## Small-molecule panel of plasma from sham-operated Yorkshire pigs, negative-ion LC-MS

Plasma was taken from anesthetized, instrumented male Yorkshire pigs that went through the surgical preparation of a polytrauma model but received no injury or shock. This sample corresponds to the time point at which injured animals ended their hemorrhagic shock phase. A targeted panel of organic acids, sugars and fatty acids was measured by reversed-phase LC-MS in negative ion mode.

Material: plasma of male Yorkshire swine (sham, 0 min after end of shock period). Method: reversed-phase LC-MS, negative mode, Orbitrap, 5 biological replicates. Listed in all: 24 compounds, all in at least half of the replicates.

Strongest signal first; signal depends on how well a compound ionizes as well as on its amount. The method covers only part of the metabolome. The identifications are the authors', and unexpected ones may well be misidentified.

• FA 18:1
• Linoleic acid
• Lactic acid
• Glucose
• FA 18:3
• 2-Hydroxyglutaric acid or Citramalic acid
• Dehydroascorbic acid
• Phosphate
• Pyruvic acid  detected in 4 of 5
• Ascorbic acid
• Itaconic acid
• UDP
• Docosapentaenoic acid
• 2',3'-Cyclic CMP
• Malic acid
• Docosahexaenoic acid
• 2-Oxoglutaric acid
• Taurine
• Glyceraldehyde 3-phosphate or Dihydroxyacetone phosphate
• Succinic acid
• Oxaloacetic acid
• Allantoin
• Fumaric acid
• Arabitol

Long-chain fatty acids such as oleate and linoleate, lactate and glucose dominate the signal, which suits plasma.